Chlorocebus sabaeus LRBA LPS responsive beige-like anchor protein [A0A0D9S1F5]

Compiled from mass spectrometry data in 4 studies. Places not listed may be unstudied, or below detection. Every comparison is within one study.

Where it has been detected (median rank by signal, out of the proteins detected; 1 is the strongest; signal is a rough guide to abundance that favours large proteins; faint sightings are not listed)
- Vero E6 cells (Chlorocebus sabaeus with Severe acute respiratory syndrome coronavirus 2) | rank 1200 of 5300 (2 studies, 780 to 1600)
- Vero E6 cells | rank 1700 of 5100 (2 studies, 860 to 2500)
- COS-7 cells | rank 4100 of 7900 (1 study)